GRB7, Growth factor receptor-bound protein 7, Homo sapiens

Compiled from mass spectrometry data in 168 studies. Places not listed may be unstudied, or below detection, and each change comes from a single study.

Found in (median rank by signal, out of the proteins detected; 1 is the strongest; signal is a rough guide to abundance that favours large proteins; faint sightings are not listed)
- OE19 cells [no. 92 of 3200 (1 study)]
- Calu-3 cells (Homo sapiens with Severe acute respiratory syndrome coronavirus 2) [no. 200 of 7400 (4 studies, 130 to 370)]
- Calu-3 cells [no. 220 of 7400 (2 studies, 140 to 300)]
- OE33 cells [no. 320 of 4600 (2 studies, 260 to 370)]
- SK-BR-3 cells [no. 630 of 5600 (3 studies, 510 to 1200)]
- 2-cell embryo [no. 720 of 6100 (1 study)]
- organotypic epidermis [no. 1400 of 6700 (1 study)]
- BT-474 cells [no. 1300 of 5800 (4 studies, 960 to 3100)]
- enteroids [no. 1400 of 6300 (1 study)]
- trophectoderm-like cells [no. 1700 of 8600 (1 study)]
- Caco-2 cells [no. 1800 of 6800 (3 studies, 1200 to 4600)]
- Caco-2 cells (Homo sapiens with Severe acute respiratory syndrome coronavirus 2) [no. 1800 of 6100 (2 studies, 1200 to 2400)]
- RT-112 cells [no. 1200 of 2600 (1 study)]
- HPAF-II cells [no. 1900 of 4900 (1 study)]
- Flp-In 293 cells [no. 2300 of 7700 (1 study)]
- RMG-1 cells [no. 1500 of 2500 (1 study)]
- breast tumor [no. 2200 of 5700 (2 studies, 1400 to 3100)]
- jejunal enteroids [no. 2500 of 6700 (1 study)]
- skin organoid epidermis [no. 2600 of 7100 (1 study)]
- bronchial epithelial cells (Homo sapiens with Severe acute respiratory syndrome coronavirus 2) [no. 2300 of 5400 (1 study)]
- Capan-2 cells [no. 2300 of 4900 (1 study)]
- 2102Ep cells [no. 1900 of 3200 (1 study)]
- KM12SM cells [no. 2800 of 6700 (1 study)]
- bronchial epithelial cells (Homo sapiens with Severe acute respiratory syndrome-related coronavirus) [no. 2600 of 5400 (1 study)]
- induced pluripotent stem cells [no. 3200 of 7700 (12 studies, middle half 3000 to 4100)]
- HT-29 cells [no. 3200 of 8000 (4 studies, 1600 to 4300)]
- IGROV1 cells [no. 2600 of 5200 (1 study)]
- breast [no. 2800 of 5900 (1 study)]
- colon organoids [no. 3300 of 7500 (1 study)]
- SW1463 cells [no. 3600 of 8600 (1 study)]
- HepG2 cells [no. 3300 of 7400 (14 studies, middle half 3100 to 4000)]
- VL-17A cells [no. 3000 of 6100 (1 study)]
- intestinal epithelial cell monolayers [no. 2900 of 5500 (1 study)]
- germinal vesicle oocytes [no. 3100 of 6000 (1 study)]
- bronchial epithelial cells [no. 2900 of 5500 (1 study)]
- embryoid bodies [no. 3900 of 9500 (1 study)]
- exocrine pancreas [no. 3300 of 6700 (1 study)]
- iPS cells [no. 3400 of 7100 (2 studies, 2400 to 4400)]
- stratum corneum [no. 2400 of 3500 (1 study)]
- colorectal cancer organoids [no. 3200 of 6300 (2 studies, 2500 to 4000)]
- glioblastoma [no. 3700 of 8300 (2 studies, 3700 to 3800)]
- MDA-MB-468 cells [no. 3400 of 6700 (3 studies, 3400 to 3900)]
- blastocyst [no. 3100 of 5800 (1 study)]
- SUM159PT cells [no. 3100 of 5600 (1 study)]
- HepAD38 cells [no. 2800 of 4400 (1 study)]
- H9 embryonic stem cells [no. 2800 of 4600 (1 study)]
- AsPC-1 cells [no. 3100 of 5300 (2 studies, 2200 to 3900)]
- kidney [no. 3300 of 6400 (1 study)]
- intermediate monocytes [no. 2700 of 4100 (1 study)]
- gastric cancer cell lines [no. 3700 of 7500 (1 study)]
- LS180 cells [no. 4500 of 11000 (1 study)]
- prostate cancer organoids [no. 3600 of 7100 (1 study)]
- KM12 cells [no. 3500 of 6700 (1 study)]
- pluripotent stem cells [no. 3300 of 5600 (1 study)]
- hESC-derived organoids [no. 3800 of 7200 (1 study)]
- iPSC-derived cardiomyocyte differentiation culture [no. 3000 of 4400 (1 study)]
- ovarian carcinoma [no. 3000 of 4400 (1 study)]
- A549 cells (Homo sapiens with Simian adenovirus Y25 with Severe acute respiratory syndrome coronavirus 2) [no. 3700 of 6400 (1 study)]
- liver [no. 3200 of 4600 (1 study)]
- MDA-MB-231-LM2 cells [no. 3500 of 5600 (1 study)]
- SCaBER cells [no. 3500 of 5400 (1 study)]
- T47D cells [no. 3600 of 5600 (1 study)]
- jejunal enterocytes [no. 3700 of 6200 (1 study)]
- SKOV3-IP1 cells [no. 3800 of 6300 (1 study)]
- pancreatic islets [no. 4000 of 6900 (1 study)]
- Panc 10.05 cells [no. 3600 of 5500 (1 study)]
- MCF10A cells [no. 4300 of 7500 (2 studies, 3500 to 5000)]
- Huh7 cells (Homo sapiens with Severe acute respiratory syndrome coronavirus 2) [no. 4300 of 7600 (1 study)]
- GP2d cells [no. 3900 of 6200 (1 study)]
- HCT116 cells [no. 4100 of 6700 (7 studies, 1900 to 5100)]
- A549 cells (Homo sapiens with Influenza A virus) [no. 4600 of 8600 (1 study)]
- embryonic stem cells [no. 4200 of 7200 (5 studies, 3000 to 5100)]
- pancreas [no. 3900 of 6200 (1 study)]
- A431 cells [no. 4500 of 8000 (2 studies, 3800 to 5200)]
- NCI-H660 cells [no. 4900 of 9500 (1 study)]
- ovarian tumor [no. 4600 of 8100 (2 studies, 4300 to 4800)]
- transplanted colon organoids [no. 4200 of 6700 (1 study)]
- Huh7 cells [no. 4600 of 7900 (4 studies, 3200 to 5100)]
- kidney cortex [no. 4100 of 6200 (1 study)]
- LS1034 cells [no. 4600 of 7900 (1 study)]
- A549-hACE2 cells (Homo sapiens with Severe acute respiratory syndrome coronavirus 2) [no. 4300 of 6700 (1 study)]
- A549-hACE2 cells [no. 4300 of 6700 (1 study)]
- HPAC cells [no. 4100 of 6100 (1 study)]
- NCI-H2030 cells [no. 4700 of 7900 (1 study)]
- iPSC-derived cardiomyocytes [no. 5500 of 11000 (1 study)]
- jejunal mucosa [no. 4200 of 6400 (1 study)]
- A549 cells [no. 4600 of 7400 (6 studies, 3400 to 5000)]
- intestinal organoid monolayers (Homo sapiens with microbial community) [no. 4300 of 6300 (1 study)]
- 22Rv1 cells [no. 4500 of 7000 (2 studies, 4300 to 4700)]
- HaCaT cells (Homo sapiens with Human alphaherpesvirus 1) [no. 4400 of 6600 (1 study)]
- HaCaT cells [no. 4700 of 7500 (4 studies, 2300 to 4800)]
- SW620 cells [no. 4600 of 7300 (2 studies, 4500 to 4800)]
- patient-derived tumoroids [no. 4400 of 6600 (1 study)]
- kidney tubulointerstitium [no. 4500 of 6800 (1 study)]
- NCI-H1568 cells [no. 4600 of 7200 (1 study)]
- T-REx-293 cells [no. 5200 of 8900 (1 study)]
- MFM223 and MDA-MB-231 cells [no. 4600 of 6900 (1 study)]
- cancer cell lines [no. 4500 of 6600 (1 study)]
- KYSE-270 cells [no. 5100 of 8300 (1 study)]
- lung [no. 5200 of 8800 (3 studies, 650 to 5700)]
- placenta barrier model [no. 4700 of 7000 (1 study)]
- 293T cells [no. 4900 of 7600 (1 study)]
- 293T cells (Homo sapiens with Severe acute respiratory syndrome coronavirus 2) [no. 4900 of 7600 (1 study)]
- metastatic pancreatic ductal adenocarcinoma tumor [no. 4800 of 7000 (1 study)]
- MCF7 cells [no. 5300 of 8600 (2 studies, 4700 to 6000)]
- BT-20 cells [no. 5200 of 8100 (1 study)]
- prostate cancer cells [no. 5700 of 9600 (1 study)]
- SW480 cells [no. 5400 of 8500 (3 studies, 4200 to 5700)]
- COR-L24 cells [no. 5500 of 8500 (1 study)]
- Merkel cell carcinoma xenograft tumor (Homo sapiens with Mus musculus) [no. 6200 of 11000 (1 study)]
- foreskin fibroblasts [no. 5700 of 8800 (1 study)]
- DLD-1 cells [no. 5900 of 9300 (2 studies, 5400 to 6400)]
- SU.86.86 cells [no. 5400 of 7900 (1 study)]
- 1321N1 cells [no. 6700 of 11000 (1 study)]
- HEK293 cells [no. 6800 of 11000 (1 study)]
- SK-MEL-28 cells [no. 6900 of 11000 (1 study)]
- colorectal tumor [no. 6800 of 10000 (1 study)]

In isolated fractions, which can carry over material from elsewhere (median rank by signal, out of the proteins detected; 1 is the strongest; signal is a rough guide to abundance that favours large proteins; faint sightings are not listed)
- SK-BR-3 cells, membranes [no. 280 of 2500 (1 study)]
- naive pluripotent stem cells, chromatin [no. 1500 of 5600 (1 study)]

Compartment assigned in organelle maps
- nucleus (UniProt gives cytoplasm and cell junction) [CFBE41o- cells]
- cytosol [NCI-H2009 cells]

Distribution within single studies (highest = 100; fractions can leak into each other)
- biliary tract cancer cell lines 100, prostate cancer cell lines 76, large intestine cancer cell lines 62, esophagus cancer cell lines 62, down to pleura cancer cell lines 19
- HCC1954 cells 100, SK-BR-3 cells 41, HCC1569 cells 36, HCC70 cells 20, down to MCF7 cells 18
- HCC1419 cells 100, HCC1143 cells 21, BT-20 cells 21, HCC38 cells 18, down to CAL-51 cells 14
- MDA-MB-453 cells 100, HCC1599 cells 88, MDA-MB-468 cells 71, SUM185PE cells 69, down to BT-549 cells 45
- Hep3B cells 100, PLC/PRF/5 cells 69, HepG2 cells 67, Huh7 cells 36, down to PH5CH hepatocytes 9
- A431 cells 100, NCI-H2030 cells 56, MCF7 cells 18, K562 cells 15
- Hep3B cells 100, PLC/PRF/5 cells 68, HepG2 cells 67, Huh7 cells 36, down to PH5CH-LTm cells 2

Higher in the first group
- human oocytes and preimplantation embryos from clinically discarded material | 2-cell embryo vs germinal vesicle oocyte | 20× (n=2)
- extracellular vesicles isolated from human amniotic fluid | term vs second trimester gestation | 4.2× (n=6)
- primary normal human bronchial epithelial cells (NHBE) grown in culture | SARS-CoV-2 infection vs mock, both vehicle-treated | 1.7× (n=6)
- colon tissue from colorectal cancer patients | colorectal cancer tumor vs adjacent normal tissue | 1.7× (n=45)
- microdissected parenchymal regions of pancreas from pancreatic ductal adenocarcinoma patients | neoplastic parenchyma vs histologically healthy acinar parenchyma | 2× (n=9)
- human HEK293 wild-type cells | hypoxia (1% O2, 1 week) vs normoxia (21% O2) | 1.6× (n=3)
- human HMC3 microglial cells | narciclasine (24 h) vs DMSO | 2.1× (n=3)
- human HMC3 microglial cells | Torin2 (24 h) vs DMSO | 2.5× (n=3)
- human MCF-7 breast cancer cells | Melbourne Medium vs conventional DMEM, both in 2D culture | quantified only in 2D Melbourne (n=4)
- human MCF7 breast cancer cells | long-term estrogen-deprived (LTED) cells in their own estrogen-free medium vs parental cells in normal medium | 1.8× (n=3)
- human MCF7 breast cancer cells | tamoxifen-resistant (TAMR) cells with 4-hydroxytamoxifen vs parental cells in normal medium | 1.9× (n=3)
- human MM.1S multiple myeloma cells | pomalidomide (24 h) vs DMSO | 1.5× (n=2)
- human OCI-Ly18 diffuse large B cell lymphoma cells | DOT1L inhibitor plus EZH2 inhibitor vs DMSO | quantified only in Combination (n=4)
- human high-grade serous ovarian cancer cells | BCL2 inhibitor (72 h) vs DMSO | 2.8× (n=3)
- pancreatic cells differentiated in vitro from human embryonic stem cell line HUES8 | day 59 duct-like organoids vs day 13 pancreatic progenitors | 1.3× (n=3)
- human PaTu-8902 pancreatic cancer cells | 5 uM brequinar (24 h) vs DMSO | 1.5× (n=3)
- human PC-3 prostate cancer cells | long-term zinc treatment vs untreated | 2.1× (n=3)
- human SW1222 colorectal cancer cells | acidic pH 6.4 vs pH 7.4, both in hypoxia | 2.1× (n=3)
- human SW620 colorectal adenocarcinoma cells vs human SW480 colorectal adenocarcinoma cells | SW620 vs SW480 cells | 2× (n=3)

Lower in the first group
- human 22Rv1 prostate cancer cells vs human RWPE-1 benign prostate epithelial cells | 22Rv1 prostate cancer cells vs benign RWPE-1 cells, both in MEM | 3.5× (n=3)
- 10-week cortical organoids differentiated from human induced pluripotent stem cells vs human induced pluripotent stem cells (UCLiOO017-A-1 line) | cortical organoids (IDMA medium) vs undifferentiated iPSCs | quantified only in iPSC (n=3)
- cultured human cells | covalent PIN1 inhibitor CL41 vs DMSO | 1.4× (n=2)
- cultured human cells | covalent PIN1 inhibitor CL71 vs DMSO | 1.4× (n=2)
- embryoid bodies differentiated from human hi12 iPSCs vs human hi12 induced pluripotent stem cells | embryoid bodies vs iPSCs | 3.9× (n=3)
- human HCT-116 colon cancer cells | CB039 (24 h) vs DMSO | 1.9× (n=4)
- human HCT-116 colon cancer cells | CB093 (24 h) vs DMSO | 1.7× (n=4)
- human HCT116 cells | indisulam (24 h) vs DMSO | 1.6× (n=6)
- human HepG2 hepatoma cells | acetaminophen plus interleukin-6 vs interleukin-6 alone | 1.7× (n=3)
- human HepG2 hepatoma cells | diclofenac plus interleukin-6 vs interleukin-6 alone | 1.6× (n=3)
- human HepG2 hepatoma cells | acetaminophen vs DMSO vehicle | 1.6× (n=3)
- human HT-29 colorectal adenocarcinoma cells | 50 µM mitragynine (24 h) vs DMSO vehicle | 1.7× (n=5)
- induced hepatocytes differentiated from human iPSCs in culture vs human induced pluripotent stem cells | induced hepatocytes vs iPSCs, both control | 2.3× (n=5)
- human hiPSC-derived Ngn2-induced neurons vs human hiPSCs | Ngn2-induced neurons (18 days) vs hiPSCs | 12× (n=2)
- human iPSC-derived NGN2-induced glial-free excitatory neurons (igNeurons) differentiated from iPSCs | day 40 neurons vs undifferentiated iPSCs | quantified only in iPSC day 0 (n=3)
- human iPSC-derived cells carrying doxycycline-inducible NGN2, cultured feeder-free | day 7 of neuronal induction vs undifferentiated iPSCs | quantified only in iPSC (n=3)
- human iPSC-derived cells carrying doxycycline-inducible NGN2, cultured feeder-free | day 14 of neuronal induction vs undifferentiated iPSCs | quantified only in iPSC (n=3)
- human induced pluripotent stem cells 201B7 vs human dermal fibroblasts HDF1388 in culture | iPSC 201B7 vs parental dermal fibroblasts | 2.5× (n=3)
- human KOLF2.1J iPSCs differentiated into neurons in culture | day 3 of neuronal differentiation vs undifferentiated iPSCs | 14× (n=5)
- human KOLF2.1J iPSCs differentiated into neurons in culture | day 10 of neuronal differentiation vs undifferentiated iPSCs | quantified only in day 0 (n=5)
- human KOLF2.1J iPSCs differentiated into neurons in culture | day 21 of neuronal differentiation vs undifferentiated iPSCs | quantified only in day 0 (n=5)
- human KOLF2.1J iPSCs differentiated into neurons in culture | day 28 of neuronal differentiation vs undifferentiated iPSCs | quantified only in day 0 (n=5)
- human Ff-I01 iPSCs differentiated into hepatocyte-like cells in 2D culture | day 4 of differentiation vs day 0 iPSCs | 2× (n=2)
- human Ff-I01 iPSCs differentiated into hepatocyte-like cells in 2D culture | day 7 of differentiation vs day 0 iPSCs | 1.5× (n=3)
- human Ff-I01 iPSCs differentiated into hepatocyte-like cells in 2D culture | day 13 of differentiation vs day 0 iPSCs | 1.7× (n=3)
- human jejunal enteroids derived from adult stem cells | apical-out suspension culture vs Matrigel culture, both in differentiation medium for 6 days | 4.1× (n=4)
- human LNCaP prostate cancer cells vs human RWPE-1 benign prostate epithelial cells | LNCaP prostate cancer cells vs benign RWPE-1 cells, both in MEM | quantified only in RWPE-1 MEM (n=3)
- human MDA-MB-231 breast cancer cells | WEHI-092 (10 µM, 24 h) vs DMSO | 2× (n=5)
- human MDA-MB-231 breast cancer cells | WEHI-092 (24 h) vs DMSO | 2× (n=5)
- human MM.1S multiple myeloma cells | E14 (1 µM, 18 h) vs DMSO | 2.4× (n=4)
- human OE33 oesophageal adenocarcinoma cells | radioresistant OE33R vs parental radiosensitive OE33P | 1.5× (n=4)
- human PC3 prostate cancer cells vs human RWPE-1 benign prostate epithelial cells | PC3 prostate cancer cells vs benign RWPE-1 cells, both in MEM | 5.1× (n=3)
- human RWPE-1 benign prostate epithelial cells | KSFM vs MEM culture medium in RWPE-1 cells | 2.1× (n=3)
- human SKOV3 ovarian cancer cells | PIK3R2 siRNA vs nonspecific siRNA | 1.5× (n=3)
- human SKOV3-IP1 ovarian cancer cells | 500 nM decitabine vs untreated | 2.1× (n=3)
- human pluripotent stem cells differentiating into cerebral organoids | 1 day vs 0 min of differentiation | 1.5× (n=4)
- human pluripotent stem cells differentiating into cerebral organoids | 4 days vs 0 min of differentiation | 2.4× (n=4)
- human pluripotent stem cells differentiating into cerebral organoids | 8 days vs 0 min of differentiation | 2.2× (n=4)
- human naive pluripotent stem cells differentiated in 2D culture toward trophectoderm | 2% DMSO vs N2B27 medium without DMSO | 2.8×

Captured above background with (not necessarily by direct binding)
- StcE E447D mucin pull-downs from human Capan-2 pancreatic cancer cell lysate vs human Capan-2 pancreatic cancer cell lysate | StcE E447D pull-down vs unenriched lysate | 15× (n=3)
- anti-HA pull-downs from human HT29 colorectal cancer cells with doxycycline-induced transgene | POU5F1B-HA pull-down vs GFP control | 2× (n=3)
- StcE E447D mucin pull-downs from human SK-BR-3 breast cancer cell lysate vs human SK-BR-3 breast cancer cell lysate | StcE E447D pull-down vs unenriched lysate | 13× (n=3)

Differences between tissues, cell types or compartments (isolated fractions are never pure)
- extracellular vesicles isolated by density gradient from postmortem brain tissue of individuals with Alzheimer's disease | density fraction 4 (endo-lysosomal-enriched EVs) vs fraction 1 (plasma membrane-enriched EVs) | 1.6× lower (n=8)
- extracellular vesicles isolated by density gradient from postmortem brain tissue of individuals with Alzheimer's disease | density fraction 8 vs fraction 1 | 3.4× lower (n=5)
- conditioned medium of human DiFi colorectal cancer cells | exomeres vs extracellular vesicle pellet, 2D culture | quantified only in EV pellet 2D (n=3)
- conditioned medium of human DiFi colorectal cancer cells | supermeres vs extracellular vesicle pellet, 2D culture | quantified only in EV pellet 2D (n=3)
- conditioned medium of human DiFi colorectal cancer cells grown in a 3D hollow-fiber bioreactor | heavy EVs vs small EVs | 9.1× lower (n=4)
- conditioned medium of human DiFi colorectal cancer cells grown in a 3D hollow-fiber bioreactor | non-vesicular fraction vs small EVs | quantified only in Small EVs (n=4)
- Homo sapiens | HepG2 cells vs PH5CH hepatocytes | 5.5× higher (n=3)
- Homo sapiens | HUVECs vs iPSCs | quantified only in iPSC (n=3)
- Homo sapiens | hiPS cells vs HEK293 cells, both carrying inducible KRAB-dCas9 | 28× higher (n=3)

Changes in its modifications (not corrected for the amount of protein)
- S12 phosphorylation (Q14451): human OVCAR5 ovarian cancer cells | cisplatin for 24 h vs untreated, V5-CT45 cells | 2.5× higher (n=4)
- S13 phosphorylation (Q14451): human OVCAR5 ovarian cancer cells | cisplatin for 24 h vs untreated, V5-CT45 cells | 3.4× higher (n=4)
- S256 phosphorylation (Q14451): human OE19 oesophageal adenocarcinoma cells | lapatinib (24 h) vs DMSO | 1.7× higher (n=3)
- S361 phosphorylation (Q14451): human 5637 bladder cancer cells | hypoxia and glucose deprivation vs normoxia and glucose-replete | quantified only in 5637 normoxia (n=3)
- S368 phosphorylation (Q14451): human DLD-1 cells | 10% serum (10 min) vs untreated | 1.6× lower (n=4)
- S411 phosphorylation (Q14451): human HepG2 cells | 10% serum (10 min) vs untreated | 1.8× higher (n=4)
- S411 phosphorylation (Q14451): human ML-1 cells | 10% serum (10 min) vs untreated | 2.5× higher (n=4)
- S42 phosphorylation (Q14451): human OE19 oesophageal adenocarcinoma cells | lapatinib (24 h) vs DMSO | 1.6× higher (n=3)
- S6 phosphorylation (Q14451): human OVCAR5 ovarian cancer cells | cisplatin for 24 h vs untreated, V5-CT45 cells | 2.5× higher (n=4)
- S63 phosphorylation (Q14451): human HepG2 cells | 10% serum (10 min) vs untreated | 1.5× higher (n=4)
- S63 phosphorylation (Q14451): human OVCAR5 ovarian cancer cells | cisplatin for 24 h vs untreated, V5 control cells | 3.8× higher (n=4)
- S76 phosphorylation (Q14451): human MIA PaCa-2 cells | 10% serum (10 min) vs untreated | 4.5× higher (n=4)
- S76 phosphorylation (Q14451): human OVCAR5 ovarian cancer cells | cisplatin for 24 h vs untreated, V5 control cells | 3.3× higher (n=4)
- S76 phosphorylation (Q14451): human OVCAR5 ovarian cancer cells | cisplatin for 24 h vs untreated, V5-CT45 cells | 3.7× higher (n=4)
- S81 phosphorylation (Q14451): human BT-474 cells | 10% serum (10 min) vs untreated | 1.6× lower (n=4)
- S81 phosphorylation (Q14451): human NCI-H358 lung cancer cells | MRTX1257 (24 h) vs DMSO | 1.4× higher (n=4)
- S81 phosphorylation (Q14451): human OVCAR5 ovarian cancer cells | cisplatin for 24 h vs untreated, V5 control cells | 6.5× higher (n=4)
- S81 phosphorylation (Q14451): human OVCAR5 ovarian cancer cells | cisplatin for 24 h vs untreated, V5-CT45 cells | 5.2× higher (n=4)
- S81 phosphorylation (Q14451): human SW837 colorectal cancer cells | MRTX1257 (24 h) vs DMSO | 1.5× higher (n=4)
- T23 phosphorylation (Q14451): human OE19 oesophageal adenocarcinoma cells | lapatinib (24 h) vs DMSO | 1.5× higher (n=3)
- T23 phosphorylation (Q14451): human OVCAR5 ovarian cancer cells | cisplatin for 24 h vs untreated, V5-CT45 cells | 1.7× higher (n=4)
- T50 phosphorylation (Q14451): human HaCaT cells | 10% serum (10 min) vs untreated | 2.9× higher (n=4)